**TGGT1_301420, Spindle assembly abnormal protein 6 N-terminal domain-containing protein, Toxoplasma gondii**

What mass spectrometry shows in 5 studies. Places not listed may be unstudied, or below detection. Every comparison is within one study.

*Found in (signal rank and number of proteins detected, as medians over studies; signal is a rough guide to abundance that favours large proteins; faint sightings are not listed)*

- tachyzoites — no. 1100 of 4400 (3 studies, 790 to 1300)
- cultured cells — no. 1200 of 2600 (1 study)

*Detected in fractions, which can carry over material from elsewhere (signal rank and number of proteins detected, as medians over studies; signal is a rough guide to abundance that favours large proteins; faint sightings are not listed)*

- tachyzoites, cytoskeleton — no. 270 of 980 (1 study)